# SLC7A5 (Solute carrier family 7 member 5) in Canis lupus

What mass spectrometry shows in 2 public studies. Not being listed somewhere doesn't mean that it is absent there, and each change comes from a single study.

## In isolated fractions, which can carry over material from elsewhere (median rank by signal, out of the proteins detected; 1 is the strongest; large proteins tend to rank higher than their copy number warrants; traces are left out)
dog uterine stromal cells, extracellular vesicles — no. 120 of 2200 (1 study)

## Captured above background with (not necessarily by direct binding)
claudin 10b pull-down vs GFP alone [anti-GFP pull-downs from MDCK-C7 cells expressing tagged human claudins or GFP]: quantified only in Claudin 10b (n=4)
claudin 12 pull-down vs GFP alone [anti-GFP pull-downs from MDCK-C7 cells expressing tagged human claudins or GFP]: quantified only in Claudin 12 (n=4)